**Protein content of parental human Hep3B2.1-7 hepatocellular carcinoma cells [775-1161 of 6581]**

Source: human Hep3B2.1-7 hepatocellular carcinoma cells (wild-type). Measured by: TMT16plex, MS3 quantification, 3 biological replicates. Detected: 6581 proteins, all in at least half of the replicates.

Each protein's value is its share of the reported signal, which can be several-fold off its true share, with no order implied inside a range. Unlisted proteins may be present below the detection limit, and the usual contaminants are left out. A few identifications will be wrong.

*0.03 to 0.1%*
Medium-chain specific acyl-CoA dehydrogenase, mitochondrial (ACADM); Rho GDP-dissociation inhibitor 1 (ARHGDIA); Serine hydrolase BPHL (BPHL); eIF5-mimic protein 2 (BZW1); Hsp90 co-chaperone Cdc37 (CDC37); Dynein axonemal assembly factor 5 (DNAAF5); Thymidylate kinase (DTYMK); Eukaryotic translation initiation factor 3 subunit E (EIF3E); S-formylglutathione hydrolase (ESD); Flap endonuclease 1 (FEN1); RNA-binding protein FXR1 (FXR1); Polypeptide N-acetylgalactosaminyltransferase 1 (GALNT1); Heterogeneous nuclear ribonucleoprotein H (HNRNPH1); PHD finger protein 3 (PHF3); Plexin-B2 (PLXNB2); Prospero homeobox protein 1 (PROX1); 26S proteasome non-ATPase regulatory subunit 13 (PSMD13); U4/U6.U5 tri-snRNP-associated protein 1 (SART1); Protein transport protein Sec23A (SEC23A); U5 small nuclear ribonucleoprotein 40 kDa protein (SNRNP40); Tubulin beta chain (TUBB).

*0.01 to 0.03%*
APOBEC1 complementation factor (A1CF); Alanyl-tRNA editing protein Aarsd1 (AARSD1); ATP-binding cassette sub-family E member 1 (ABCE1); Cytoplasmic aconitate hydratase (ACO1); Peroxisomal acyl-coenzyme A oxidase 1 (ACOX1); Actin-like protein 6A (ACTL6A); Alpha-adducin (ADD1); Activity-dependent neuroprotector homeobox protein (ADNP); Guanidino acid hydrolase, mitochondrial (AGMAT); Protein AHNAK2 (AHNAK2); Aminoacyl tRNA synthase complex-interacting multifunctional protein 1 (AIMP1); Aminoacyl tRNA synthase complex-interacting multifunctional protein 2 (AIMP2); A-kinase anchor protein 8-like (AKAP8L); CD166 antigen (ALCAM); Aldehyde dehydrogenase X, mitochondrial (ALDH1B1); Ankyrin repeat and LEM domain-containing protein 2 (ANKLE2); Annexin A7 (ANXA7); AP-2 complex subunit mu (AP2M1); Apoptosis inhibitor 5 (API5); Adenine phosphoribosyltransferase (APRT); RNA helicase aquarius (AQR); Rho GTPase-activating protein 1 (ARHGAP1); Rho GTPase-activating protein 35 (ARHGAP35); Rho guanine nucleotide exchange factor 1 (ARHGEF1); Rho guanine nucleotide exchange factor 2 (ARHGEF2).
AT-rich interactive domain-containing protein 3A (ARID3A); Arsenite methyltransferase (AS3MT); Activating signal cointegrator 1 complex subunit 3 (ASCC3); Argininosuccinate lyase (ASL); Argininosuccinate synthase (ASS1); ATPase family AAA domain-containing protein 2 (ATAD2); ATPase family AAA domain-containing protein 3A (ATAD3A); Endoplasmic reticulum transmembrane helix translocase (ATP13A1); ATP synthase F(0) complex subunit g, mitochondrial (ATP5MG); ATP synthase peripheral stalk subunit b, mitochondrial (ATP5PB); Ataxin-10 (ATXN10); Bleomycin hydrolase (BLMH); Biliverdin reductase A (BLVRA); BolA-like protein 2 (BOLA2); Ribosome biogenesis protein BRX1 homolog (BRIX1); eIF5-mimic protein 1 (BZW2); Calcyclin-binding protein (CACYBP); Calmodulin-2 (CALM2); Calcium/calmodulin-dependent protein kinase type II subunit delta (CAMK2D); Calpain-1 catalytic subunit (CAPN1); Calcium-regulated heat-stable protein 1 (CARHSP1); Cysteine--tRNA ligase, cytoplasmic (CARS1); Chromobox protein homolog 3 (CBX3); Cyclin-dependent kinase 1 (CDK1); Cofilin-2 (CFL2).
Cingulin-like protein 1 (CGNL1); MICOS complex subunit MIC19 (CHCHD3); Chitinase domain-containing protein 1 (CHID1); Cysteine and histidine-rich domain-containing protein 1 (CHORDC1); ATP-dependent clpX-like chaperone, mitochondrial (CLPX); Clathrin light chain A (CLTA); CCHC-type zinc finger nucleic acid binding protein (CNBP); Cytosolic non-specific dipeptidase (CNDP2); Protein canopy homolog 2 (CNPY2); Procollagen galactosyltransferase 1 (COLGALT1); Catechol O-methyltransferase (COMT); COP9 signalosome complex subunit 2 (COPS2); COP9 signalosome complex subunit 4 (COPS4); Cytochrome c oxidase subunit 5A, mitochondrial (COX5A); Copine-1 (CPNE1); Serine/threonine-protein phosphatase CPPED1 (CPPED1); Carnitine O-palmitoyltransferase 2, mitochondrial (CPT2); Casein kinase II subunit alpha' (CSNK2A2); Beta-catenin-like protein 1 (CTNNBL1); CTP synthase 2 (CTPS2); Cullin-3 (CUL3); Coxsackievirus and adenovirus receptor (CXADR); Aspartate--tRNA ligase, mitochondrial (DARS2); Dynactin subunit 2 (DCTN2); N(G),N(G)-dimethylarginine dimethylaminohydrolase 1 (DDAH1).
Protein DEK (DEK); Dehydrogenase/reductase SDR family member 7 (DHRS7); Protein diaphanous homolog 1 (DIAPH1); Dihydrolipoyllysine-residue acetyltransferase component of pyruvate dehydrogenase complex, mitochondrial (DLAT); Disks large homolog 1 (DLG1); DnaJ homolog subfamily A member 2 (DNAJA2); DnaJ homolog subfamily B member 11 (DNAJB11); DnaJ homolog subfamily C member 13 (DNAJC13); DnaJ homolog subfamily C member 3 (DNAJC3); DnaJ homolog subfamily C member 7 (DNAJC7); Dipeptidyl peptidase 9 (DPP9); Dihydropyrimidinase-related protein 2 (DPYSL2); Desmoglein-2 (DSG2); Cytoplasmic dynein 1 light intermediate chain 1 (DYNC1LI1); Probable rRNA-processing protein EBP2 (EBNA1BP2); Ethylmalonyl-CoA decarboxylase (ECHDC1); Enoyl-CoA hydratase, mitochondrial (ECHS1); Proteasome adapter and scaffold protein ECM29 (ECPAS); Enhancer of mRNA-decapping protein 4 (EDC4); Endothelial differentiation-related factor 1 (EDF1); Eukaryotic translation elongation factor 1 epsilon-1 (EEF1E1); Egl nine homolog 1 (EGLN1); EH domain-containing protein 4 (EHD4); Eukaryotic translation initiation factor 3 subunit F (EIF3F); Eukaryotic translation initiation factor 3 subunit G (EIF3G).
Eukaryotic translation initiation factor 3 subunit J (EIF3J); Zinc phosphodiesterase ELAC protein 2 (ELAC2); ELAV-like protein 1 (ELAVL1); Elongator complex protein 1 (ELP1); Ephrin type-A receptor 2 (EPHA2); Epoxide hydrolase 1 (EPHX1); Epiplakin (EPPK1); Erbin (ERBIN); RNA-binding protein EWS (EWSR1); Exocyst complex component 4 (EXOC4); Protein FAM136A (FAM136A); Protein FAM98B (FAM98B); Phenylalanine--tRNA ligase alpha subunit (FARSA); Fermitin family homolog 2 (FERMT2); Pre-mRNA 3'-end-processing factor FIP1 (FIP1L1); Flotillin-1 (FLOT1); Flotillin-2 (FLOT2); Fibronectin (FN1); Ferritin heavy chain (FTH1); pre-rRNA 2'-O-ribose RNA methyltransferase FTSJ3 (FTSJ3); RNA-binding protein FUS (FUS); Lysosomal alpha-glucosidase (GAA); N-acetylgalactosaminyltransferase 7 (GALNT7); Transcriptional repressor p66-alpha (GATAD2A); 1,4-alpha-glucan-branching enzyme (GBE1).
Gem-associated protein 5 (GEMIN5); Beta-galactosidase (GLB1); Glutaminase kidney isoform, mitochondrial (GLS); Golgi integral membrane protein 4 (GOLIM4); Aspartate aminotransferase, cytoplasmic (GOT1); Glypican-3 (GPC3); Glycerol-3-phosphate dehydrogenase, mitochondrial (GPD2); Glyoxylate reductase/hydroxypyruvate reductase (GRHPR); Glutathione synthetase (GSS); General transcription factor 3C polypeptide 1 (GTF3C1); Beta-glucuronidase (GUSB); Hepatoma-derived growth factor-related protein 2 (HDGFL2); E3 ubiquitin-protein ligase HECTD1 (HECTD1); Beta-hexosaminidase subunit beta (HEXB); Heterogeneous nuclear ribonucleoproteins C1/C2 (HNRNPC); Heterogeneous nuclear ribonucleoprotein D-like (HNRNPDL); Heterogeneous nuclear ribonucleoprotein F (HNRNPF); Heterochromatin protein 1-binding protein 3 (HP1BP3); Very-long-chain 3-oxoacyl-CoA reductase (HSD17B12); Hydroxysteroid dehydrogenase-like protein 2 (HSDL2); Intercellular adhesion molecule 1 (ICAM1); Isocitrate dehydrogenase [NAD] subunit alpha, mitochondrial (IDH3A); Integrin alpha-1 (ITGA1); Integrin alpha-2 (ITGA2); Protein ITPRID2 (ITPRID2).
Lysine-specific histone demethylase 1A (KDM1A); KH domain-containing, RNA-binding, signal transduction-associated protein 1 (KHDRBS1); Kinesin-like protein KIF11 (KIF11); Kinesin-like protein KIF2A (KIF2A); Chromosome-associated kinesin KIF4A (KIF4A); Importin subunit alpha-1 (KPNA2); Laminin subunit alpha-5 (LAMA5); Lysosome-associated membrane glycoprotein 1 (LAMP1); Mitochondrial proton/calcium exchanger protein (LETM1); Galectin-3-binding protein (LGALS3BP); DNA ligase 3 (LIG3); Protein ERGIC-53 (LMAN1); LIM and cysteine-rich domains protein 1 (LMCD1); LIM domain only protein 7 (LMO7); Leucine-rich repeat flightless-interacting protein 1 (LRRFIP1); Lanosterol synthase (LSS); Luc7-like protein 3 (LUC7L3); Leucine zipper protein 1 (LUZP1); Acyl-protein thioesterase 2 (LYPLA2); Lysosomal alpha-mannosidase (MAN2B1); Mesencephalic astrocyte-derived neurotrophic factor (MANF); Amine oxidase [flavin-containing] B (MAOB); Microtubule-associated protein 1B (MAP1B); Mitogen-activated protein kinase 1 (MAPK1); Methylcrotonoyl-CoA carboxylase beta chain, mitochondrial (MCCC2).
NAD-dependent malic enzyme, mitochondrial (ME2); Malectin (MLEC); Methylmalonyl-CoA mutase, mitochondrial (MMUT); Small ribosomal subunit protein uS5m (MRPS5); DNA mismatch repair protein Msh2 (MSH2); Metastasis-associated protein MTA1 (MTA1); Protein LYRIC (MTDH); Bifunctional methylenetetrahydrofolate dehydrogenase/cyclohydrolase, mitochondrial (MTHFD2); Serine/threonine-protein kinase mTOR (MTOR); Myosin light chain kinase, smooth muscle (MYLK); N-alpha-acetyltransferase 15, NatA auxiliary subunit (NAA15); N-alpha-acetyltransferase 50 (NAA50); Nucleosome assembly protein 1-like 4 (NAP1L4); Condensin complex subunit 3 (NCAPG); Condensin complex subunit 2 (NCAPH); Nck-associated protein 1 (NCKAP1); NADH dehydrogenase [ubiquinone] 1 alpha subcomplex subunit 9, mitochondrial (NDUFA9); NADH-ubiquinone oxidoreductase 75 kDa subunit, mitochondrial (NDUFS1); Sialidase-1 (NEU1); Nuclear factor NF-kappa-B p100 subunit (NFKB2); Nipped-B-like protein (NIPBL); Protein NipSnap homolog 1 (NIPSNAP1); Glycylpeptide N-tetradecanoyltransferase 1 (NMT1); Nucleolar complex protein 3 homolog (NOC3L); Nucleolar protein 6 (NOL6).
28S rRNA (cytosine(4447)-C(5))-methyltransferase (NOP2); Sterol-4-alpha-carboxylate 3-dehydrogenase, decarboxylating (NSDHL); NSFL1 cofactor p47 (NSFL1C); Nucleobindin-1 (NUCB1); NudC domain-containing protein 3 (NUDCD3); ADP-sugar pyrophosphatase (NUDT5); ADP-ribose pyrophosphatase, mitochondrial (NUDT9); Nuclear pore complex protein Nup160 (NUP160); Nucleoporin NUP188 (NUP188); Nuclear pore complex protein Nup88 (NUP88); 2-oxoglutarate dehydrogenase complex component E1 (OGDH); Oxysterol-binding protein 1 (OSBP); Prolyl 4-hydroxylase subunit alpha-1 (P4HA1); Polyadenylate-binding protein 4 (PABPC4); Platelet-activating factor acetylhydrolase IB subunit beta (PAFAH1B1); Platelet-activating factor acetylhydrolase IB subunit alpha1 (PAFAH1B3); Serine/threonine-protein kinase PAK 2 (PAK2); Palladin (PALLD); Protein polybromo-1 (PBRM1); Pericentriolar material 1 protein (PCM1); Protein-L-isoaspartate(D-aspartate) O-methyltransferase (PCMT1); Prenylcysteine oxidase 1 (PCYOX1); Sister chromatid cohesion protein PDS5 homolog B (PDS5B); Xaa-Pro dipeptidase (PEPD); Pescadillo homolog (PES1).
ATP-dependent 6-phosphofructokinase, platelet type (PFKP); Serine/threonine-protein phosphatase PGAM5, mitochondrial (PGAM5); 6-phosphogluconolactonase (PGLS); Polyhomeotic-like protein 2 (PHC2); Pleckstrin homology-like domain family B member 2 (PHLDB2); Perilipin-2 (PLIN2); Procollagen-lysine,2-oxoglutarate 5-dioxygenase 2 (PLOD2); Purine nucleoside phosphorylase (PNP); Protein O-glucosyltransferase 2 (POGLUT2); Protein O-glucosyltransferase 3 (POGLUT3); DNA-directed RNA polymerase I subunit RPA1 (POLR1A); Liprin-alpha-1 (PPFIA1); Protein phosphatase 1G (PPM1G); Serine/threonine-protein phosphatase 6 regulatory subunit 3 (PPP6R3); Thioredoxin-dependent peroxide reductase, mitochondrial (PRDX3); Peroxiredoxin-4 (PRDX4); cAMP-dependent protein kinase type I-alpha regulatory subunit (PRKAR1A); cAMP-dependent protein kinase type II-alpha regulatory subunit (PRKAR2A); PC4 and SFRS1-interacting protein (PSIP1); Proteasome subunit alpha type-5 (PSMA5); Proteasome subunit beta type-1 (PSMB1); Proteasome subunit beta type-7 (PSMB7); 26S proteasome regulatory subunit 4 (PSMC1); 26S proteasome non-ATPase regulatory subunit 5 (PSMD5); 26S proteasome non-ATPase regulatory subunit 8 (PSMD8).
Proteasome activator complex subunit 1 (PSME1); Proteasome activator complex subunit 3 (PSME3); Tyrosine-protein phosphatase non-receptor type 11 (PTPN11); Receptor-type tyrosine-protein phosphatase F (PTPRF); Glycogen phosphorylase, liver form (PYGL); Ras-related protein Rab-1B (RAB1B); Ras-related C3 botulinum toxin substrate 1 (RAC1); Ran-specific GTPase-activating protein (RANBP1); Ribonucleoprotein PTB-binding 1 (RAVER1); RNA-binding protein 10 (RBM10); Splicing factor 45 (RBM17); RNA-binding protein 25 (RBM25); RNA-binding motif protein, X chromosome (RBMX); Regulator of chromosome condensation (RCC1); ATP-dependent DNA helicase Q1 (RECQL); Telomere-associated protein RIF1 (RIF1); Ribonuclease inhibitor (RNH1); Roundabout homolog 1 (ROBO1); Rho-associated protein kinase 2 (ROCK2); Large ribosomal subunit protein eL15 (RPL15); Large ribosomal subunit protein eL19 (RPL19); Large ribosomal subunit protein eL27 (RPL27); Large ribosomal subunit protein eL43 (RPL37A); Large ribosomal subunit protein eL38 (RPL38); Small ribosomal subunit protein uS8 (RPS15A).
Small ribosomal subunit protein uS13 (RPS18); Small ribosomal subunit protein eS21 (RPS21); Small ribosomal subunit protein eS24 (RPS24); Small ribosomal subunit protein uS14 (RPS29); Small ribosomal subunit protein eS7 (RPS7); Small ribosomal subunit protein eS8 (RPS8); Ribosomal RNA processing protein 1 homolog B (RRP1B); RNA polymerase-associated protein RTF1 homolog (RTF1); Phosphatidylinositol-3-phosphatase SAC1 (SACM1L); Scaffold attachment factor B1 (SAFB); Scaffold attachment factor B2 (SAFB2); Sec1 family domain-containing protein 1 (SCFD1); Protein scribble homolog (SCRIB); Secernin-1 (SCRN1); Protein transport protein Sec16A (SEC16A); Protein transport protein Sec24C (SEC24C); Translocation protein SEC63 homolog (SEC63); Nucleoporin SEH1 (SEH1L); Protein sel-1 homolog 1 (SEL1L); Splicing factor 3A subunit 2 (SF3A2); Small glutamine-rich tetratricopeptide repeat-containing protein alpha (SGTA); Paired amphipathic helix protein Sin3a (SIN3A); Superkiller complex protein 3 (SKIC3); Superkiller complex protein 8 (SKIC8); Mitochondrial 2-oxoglutarate/malate carrier protein (SLC25A11).
SRA stem-loop-interacting RNA-binding protein, mitochondrial (SLIRP); SWI/SNF-related matrix-associated actin-dependent regulator of chromatin subfamily A member 4 (SMARCA4); SWI/SNF complex subunit SMARCC2 (SMARCC2); Spermine synthase (SMS); U2 small nuclear ribonucleoprotein A' (SNRPA1); Small nuclear ribonucleoprotein Sm D1 (SNRPD1); Putative small nuclear ribonucleoprotein G-like protein 15 (SNRPGP15); NHP2-like protein 1 (SNU13); Sorting nexin-2 (SNX2); Cytospin-A (SPECC1L); Signal recognition particle 14 kDa protein (SRP14); Signal recognition particle subunit SRP54 (SRP54); Signal recognition particle receptor subunit alpha (SRPRA); Serine/arginine-rich splicing factor 11 (SRSF11); Serine/arginine-rich splicing factor 5 (SRSF5); Serine/arginine-rich splicing factor 7 (SRSF7); Signal transducer and activator of transcription 3 (STAT3); Syntaxin-binding protein 3 (STXBP3); Activated RNA polymerase II transcriptional coactivator p15 (SUB1); Synaptojanin-2 (SYNJ2); Threonine--tRNA ligase, mitochondrial (TARS2); Transcription elongation regulator 1 (TCERG1); Very-long-chain enoyl-CoA reductase (TECR); Protein TFG (TFG); Protein-glutamine gamma-glutamyltransferase 2 (TGM2).
THO complex subunit 2 (THOC2); Voltage-gated monoatomic cation channel TMEM109 (TMEM109); Transportin-1 (TNPO1); Transportin-3 (TNPO3); Mitochondrial import receptor subunit TOM40 homolog (TOMM40); TP53-binding protein 1 (TP53BP1); Tripeptidyl-peptidase 1 (TPP1); E3 ubiquitin/ISG15 ligase TRIM25 (TRIM25); Triple functional domain protein (TRIO); tRNA methyltransferase 10 homolog C (TRMT10C); Transformation/transcription domain-associated protein (TRRAP); Tetratricopeptide repeat protein 1 (TTC1); Tubulin--tyrosine ligase-like protein 12 (TTLL12); Splicing factor U2AF 35 kDa subunit (U2AF1); Splicing factor U2AF 65 kDa subunit (U2AF2); UDP-N-acetylhexosamine pyrophosphorylase-like protein 1 (UAP1L1); Ubiquitin-conjugating enzyme E2 K (UBE2K); Ubiquitin-conjugating enzyme E2 L3 (UBE2L3); Uridine 5'-monophosphate synthase (UMPS); General vesicular transport factor p115 (USO1); Ubiquitin carboxyl-terminal hydrolase 24 (USP24); Ubiquitin carboxyl-terminal hydrolase 5 (USP5); Vesicle-associated membrane protein-associated protein A (VAPA); Non-selective voltage-gated ion channel VDAC3 (VDAC3); Vacuolar protein sorting-associated protein 26A (VPS26A).
Vacuolar protein sorting-associated protein 29 (VPS29); von Willebrand factor A domain-containing protein 8 (VWA8); Wings apart-like protein homolog (WAPL); Tryptophan--tRNA ligase, cytoplasmic (WARS1); WW domain-binding protein 11 (WBP11); pre-mRNA 3' end processing protein WDR33 (WDR33); WD repeat-containing protein 36 (WDR36); WD repeat-containing protein 74 (WDR74); Pre-mRNA-splicing factor SYF1 (XAB2); Xaa-Pro aminopeptidase 1 (XPNPEP1); Exportin-7 (XPO7); 5'-3' exoribonuclease 2 (XRN2); 14-3-3 protein theta (YWHAQ); Zinc finger CCCH domain-containing protein 14 (ZC3H14); Zinc finger CCCH-type antiviral protein 1 (ZC3HAV1); Zyxin (ZYX).